Title: Acyl-CoA dehydrogenase family member 9 (ACAD9), Bos taurus

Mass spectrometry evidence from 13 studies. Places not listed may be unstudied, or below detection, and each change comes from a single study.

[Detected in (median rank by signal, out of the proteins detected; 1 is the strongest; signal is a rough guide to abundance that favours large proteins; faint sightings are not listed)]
embryo [no. 250 of 1700 (1 study)]
4-6 cell embryo [no. 240 of 1600 (1 study)]
8-12 cell embryo [no. 270 of 1600 (1 study)]
oocytes [no. 210 of 840 (1 study)]
kidney [no. 800 of 5200 (1 study)]
sperm [no. 480 of 1700 (3 studies, 440 to 620)]
blastocyst [no. 660 of 2200 (2 studies, 560 to 750)]
arcuate nucleus [no. 1200 of 4300 (1 study)]
rumen epithelium [no. 1200 of 3000 (1 study)]
granulosa cells [no. 2000 of 4100 (1 study)]
myoblasts [no. 2500 of 4800 (1 study)]

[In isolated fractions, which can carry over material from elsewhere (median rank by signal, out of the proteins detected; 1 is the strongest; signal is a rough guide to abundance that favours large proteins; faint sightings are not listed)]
heart, mitochondria [no. 500 of 3500 (1 study)]